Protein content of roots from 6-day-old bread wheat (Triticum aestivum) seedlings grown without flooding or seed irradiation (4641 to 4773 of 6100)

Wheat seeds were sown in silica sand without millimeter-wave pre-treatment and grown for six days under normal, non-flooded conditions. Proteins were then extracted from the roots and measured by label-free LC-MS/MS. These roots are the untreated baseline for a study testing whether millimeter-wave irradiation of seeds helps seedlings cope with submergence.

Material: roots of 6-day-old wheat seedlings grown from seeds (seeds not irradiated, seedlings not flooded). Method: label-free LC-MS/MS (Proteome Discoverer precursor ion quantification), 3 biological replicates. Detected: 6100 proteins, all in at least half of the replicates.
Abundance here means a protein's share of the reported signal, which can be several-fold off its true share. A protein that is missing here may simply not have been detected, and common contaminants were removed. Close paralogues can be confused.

- LOC123190266 – Peroxidase [6.3 ppm]
- LOC123165012 – Peptidase_S9 domain-containing protein [6.3 ppm]
- GSTZ1 – Glutathione S-transferase [6.3 ppm]
- LOC123142339 – Myosin motor domain-containing protein [6.3 ppm]
- LOC123097730 – RRM domain-containing protein [6.3 ppm]
- LOC123091095 – Fn3_like domain-containing protein [6.3 ppm]
- LOC123098427 – Ubiquitinyl hydrolase 1 [6.3 ppm]
- AQP4 – Plasma membrane intrinsic protein [6.3 ppm, found in 2 of 3]
- LOC123189900 – 4-hydroxy-7-methoxy-3-oxo-3,4-dihydro-2H-1,4-benzoxazin-2-yl glucosidebeta-D-glucosidase [6.3 ppm]
- LOC123191199 – TPR_REGION domain-containing protein [6.3 ppm]
- LOC123134978 – Uncharacterized protein [6.3 ppm]
- LOC123188517 – Rho-GAP domain-containing protein [6.3 ppm]
- LOC123158426 – MlaD domain-containing protein [6.3 ppm]
- LOC123111962 – Flavonoid 3'-monooxygenase [6.2 ppm]
- LOC123105327 – Trafficking protein particle complex subunit 8 [6.2 ppm]
- LOC123128589 – Alpha-amylase [6.2 ppm]
- LOC123093148 – C2 domain-containing protein [6.2 ppm]
- LOC123098322 – Fe2OG dioxygenase domain-containing protein [6.2 ppm]
- LOC123188798 – PCI domain-containing protein [6.2 ppm]
- LOC123070655 – Peptidase M28 domain-containing protein [6.2 ppm]
- A0A3B6C2G5 – CP-type G domain-containing protein [6.2 ppm]
- TRAES_3BF092900020CFD_c1 – NB-ARC domain-containing protein [6.2 ppm]
- LOC123103747 – Phenylalanine--tRNA ligase [6.2 ppm]
- LOC123060385 – TauD domain-containing protein [6.2 ppm]
- LOC123104595 – PLCXc domain-containing protein [6.2 ppm]
- A0A3B6LUY7 – 5'-3' exoribonuclease [6.2 ppm]
- A0A3B6RHS4 – Signal recognition particle 19 kDa protein [6.1 ppm]
- A0A3B6IPI4 – apyrase [6.1 ppm]
- TRAES_3BF117800010CFD_c1 – ZFYVE26-like TPR repeats domain-containing protein [6.1 ppm]
- LOC123110695 – Uncharacterized protein [6.1 ppm]
- Pr-1-15 – Pathogenesis-related protein 1-15 [6.1 ppm]
- LOC123113555 – Actin-related protein 7 [6.1 ppm]
- LOC123185720 – Short-chain dehydrogenase/reductase [6.1 ppm]
- LOC123072410 – Uncharacterized protein [6.1 ppm]
- LOC123097573 – Yos1-like protein [6.1 ppm]
- LOC123121612 – Uncharacterized protein [6.1 ppm]
- LOC123078843 – SurE domain-containing protein [6.1 ppm]
- CAMPLR22A2D_LOCUS4793 – Genome assembly, chromosome: II [6.1 ppm]
- LOC123166891 – DJ-1/PfpI domain-containing protein [6.1 ppm]
- A0A3B6B4G0 – RRM domain-containing protein [6.1 ppm]
- LOC123146294 – PSP domain-containing protein [6.1 ppm]
- LOC123115324 – Phosphotransferase [6.1 ppm]
- LOC123040769 – Cysteine proteinase inhibitor [6.1 ppm]
- A0A3B6ATM7 – G-patch domain-containing protein [6.1 ppm]
- LOC123090470 – Peptidyl-prolyl cis-trans isomerase [6.1 ppm]
- LOC123087560 – Pantoate--beta-alanine ligase [6.1 ppm]
- LOC123148721 – PHB domain-containing protein [6 ppm]
- LOC123137573 – SET domain-containing protein [6 ppm]
- LOC123058581 – Usp domain-containing protein [6 ppm]
- LOC123105104 – TIP41-like protein [6 ppm]
- LOC123084835 – Glutathione reductase [6 ppm]
- LOC123165782 – Inositol oxygenase [6 ppm]
- LOC123147850 – Probable Ufm1-specific protease [6 ppm]
- LOC123136537 – Ubiquitin fusion degradation protein [6 ppm]
- LOC123128218 – ATP synthase mitochondrial F1 complex assembly factor 1 [6 ppm]
- LOC123093256 – Mitochondrial fission 1 protein [6 ppm]
- LOC123131949 – Aldo_ket_red domain-containing protein [6 ppm]
- LOC123122421 – PCI domain-containing protein [6 ppm]
- A0A3B6FTH5 – glutamate carboxypeptidase II [6 ppm]
- LOC123085554 – AB hydrolase-1 domain-containing protein [6 ppm]
- LOC123054605 – SIT4 phosphatase-associated family protein [6 ppm]
- LOC123128297 – Mediator complex subunit 23 [6 ppm]
- LOC123182799 – DUF4005 domain-containing protein [6 ppm]
- CAMPLR22A2D_LOCUS5054 – Aminoacyl-tRNA hydrolase [6 ppm]
- LOC123061576 – 5'-deoxynucleotidase [6 ppm]
- A0A3B6ARL6 – Cytochrome P450 [5.9 ppm]
- LOC123187850 – J domain-containing protein [5.9 ppm]
- LOC123084815 – USP domain-containing protein [5.9 ppm]
- LOC123148008 – EF-hand domain-containing protein [5.9 ppm]
- LOC123096447 – UDP-glucose 6-dehydrogenase [5.9 ppm]
- LOC123180238 – Protein RRP5 homolog [5.9 ppm]
- LOC123078983 – Ribosomal_L18e/L15P domain-containing protein [5.9 ppm]
- A0A3B6EJ07 – BSD domain-containing protein [5.9 ppm, found in 2 of 3]
- LOC123097581 – Protein kinase domain-containing protein [5.9 ppm]
- TIF – Translation initiation factor [5.9 ppm]
- LOC123179758 – Phospholipid-transporting ATPase [5.9 ppm]
- LOC123122433 – non-specific serine/threonine protein kinase [5.9 ppm]
- LOC123186092 – Germin-like protein [5.9 ppm]
- LOC123148576 – Glycosyltransferase [5.9 ppm]
- LOC123085908 – Xaa-Pro aminopeptidase [5.9 ppm]
- A0A3B6A097 – Sulfhydryl oxidase [5.9 ppm]
- LOC123135841 – RRM domain-containing protein [5.9 ppm, found in 2 of 3]
- LOC123093529 – Macro domain-containing protein [5.9 ppm]
- LOC123119286 – Pyruvate dehydrogenase E1 component subunit beta [5.9 ppm]
- CAMPLR22A2D_LOCUS5836 – Genome assembly, chromosome: II [5.9 ppm]
- LOC123088401 – Extra-large guanine nucleotide-binding protein 3 [5.9 ppm]
- LOC123051717 – Ataxin-2 C-terminal domain-containing protein [5.8 ppm]
- LOC123190820 – CULLIN_2 domain-containing protein [5.8 ppm]
- pds – 15-cis-phytoene desaturase, chloroplastic/chromoplastic [5.8 ppm]
- clpP – ATP-dependent Clp protease proteolytic subunit [5.8 ppm]
- LOC123054866 – Flavonoid 3',5'-hydroxylase [5.8 ppm]
- LOC123130359 – C2 domain-containing protein [5.8 ppm]
- A0A3B5ZUU7 – RanBD1 domain-containing protein [5.8 ppm]
- LOC123188009 – Pentacotripeptide-repeat region of PRORP domain-containing protein [5.8 ppm]
- LOC123052958 – Sister chromatid cohesion protein [5.8 ppm]
- LOC123048501 – Kinesin motor domain-containing protein [5.8 ppm]
- LOC123088581 – Beta-fructofuranosidase [5.8 ppm]
- LOC123187714 – tRNA ligase phosphodiesterase domain-containing protein [5.8 ppm]
- GATA – Glutamyl-tRNA(Gln) amidotransferase subunit A, chloroplastic/mitochondrial [5.8 ppm]
- LOC542939 – Protein kinase domain-containing protein [5.8 ppm]
- LOC123111133 – WH1 domain-containing protein [5.8 ppm]
- CAMPLR22A2D_LOCUS1218 – Genome assembly, chromosome: II [5.8 ppm]
- CAMPLR22A2D_LOCUS2752 – Genome assembly, chromosome: II [5.8 ppm]
- A0A3B6TYD9 – Isoleucyl-tRNA synthetase [5.8 ppm]
- LOC123136502 – 4-hydroxyphenylpyruvate dioxygenase [5.8 ppm]
- LOC123100230 – FAD_binding_3 domain-containing protein [5.8 ppm]
- LOC123057751 – U-box domain-containing protein [5.8 ppm]
- LOC123150841 – FKBP12-interacting protein of 37 kDa [5.8 ppm]
- LOC123095551 – Uncharacterized protein [5.7 ppm]
- LOC123062066 – Poly [ADP-ribose] polymerase [5.7 ppm]
- LOC123190215 – PA domain-containing protein [5.7 ppm]
- LOC123136231 – Inhibitor_I29 domain-containing protein [5.7 ppm]
- LOC123060591 – Thioredoxin domain-containing protein [5.7 ppm]
- LOC123128353 – Methyltransf_11 domain-containing protein [5.7 ppm]
- LOC123105341 – aldehyde oxidase [5.7 ppm]
- LOC123164477 – PALP domain-containing protein [5.7 ppm]
- LOC123137027 – EF-hand domain-containing protein [5.7 ppm]
- Hsp90.2-D1 – Heat shock protein 90 [5.7 ppm]
- LOC123054856 – Usp domain-containing protein [5.7 ppm, found in 2 of 3]
- CAMPLR22A2D_LOCUS1192 – Carboxypeptidase [5.7 ppm]
- A0A3B6TNR2 – tRNA (guanine-N(7)-)-methyltransferase [5.7 ppm]
- A0A3B6AS22 – Probable histone-arginine methyltransferase CARM1 [5.7 ppm]
- LOC123086585 – Sec1 family domain-containing protein MIP3 [5.7 ppm]
- LOC123046255 – HMA domain-containing protein [5.7 ppm]
- LOC123156700 – Ubiquitin-like modifier-activating enzyme 5 [5.6 ppm]
- LOC123111555 – Aminopeptidase [5.6 ppm]
- LOC123066117 – Peptidase A1 domain-containing protein [5.6 ppm]
- LOC123149851 – 4-hydroxy-4-methyl-2-oxoglutarate aldolase [5.6 ppm]
- LOC123113227 – Uncharacterized protein [5.6 ppm]
- LOC123182514 – SHSP domain-containing protein [5.6 ppm]
- A0A3B6NY09 – K Homology domain-containing protein [5.6 ppm]
- A0A3B6EBP1 – Sec20 C-terminal domain-containing protein [5.6 ppm]
- LOC123103234 – Protein transport protein Sec61 subunit beta [5.6 ppm]